**Mus musculus Galnt13 – Polypeptide N-acetylgalactosaminyltransferase 13 [Q8CF93]**

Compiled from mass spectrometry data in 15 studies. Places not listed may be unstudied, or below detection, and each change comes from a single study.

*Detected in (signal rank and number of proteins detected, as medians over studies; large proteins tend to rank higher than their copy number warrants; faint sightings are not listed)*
cerebrospinal fluid	#720 of 1900 (3 studies, 690 to 1200)
urine	#1000 of 2000 (1 study)
retina	#2900 of 5900 (2 studies, 2100 to 3600)
NIH-3T3 cells	#4100 of 6800 (1 study)
striatum	#4200 of 7200 (2 studies, 4100 to 4400)
cerebellum	#4200 of 6800 (2 studies, 3600 to 4800)
embryonic fibroblasts	#5000 of 8600 (2 studies, 4400 to 5600)
fibroblasts	#5200 of 7900 (1 study)
brain	#5500 of 8500 (2 studies, 4800 to 6300)

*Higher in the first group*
pexidartinib (PLX3397) microglia depletion vs untreated control, in cerebrospinal fluid of 3-month-old C57BL/6J mice: 1.7× (n=9)

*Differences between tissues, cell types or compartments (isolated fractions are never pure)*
cerebellum vs frontal cortex, in Mus musculus: 2.9× higher (n=8)